**Chlamydomonas reinhardtii FAP59 Flagellar-associated protein 59 [A0A0A1H1F6]**

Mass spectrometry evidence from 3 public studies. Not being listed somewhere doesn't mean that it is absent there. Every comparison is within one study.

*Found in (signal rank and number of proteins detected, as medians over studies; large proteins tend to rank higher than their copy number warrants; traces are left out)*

- cultured cells	#4700 of 7100 (1 study)

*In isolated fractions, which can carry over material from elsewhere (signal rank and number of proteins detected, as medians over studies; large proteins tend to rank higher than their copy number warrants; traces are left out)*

- cultured cells, cilia	#120 of 820 (1 study)
- cilia	#210 of 940 (1 study)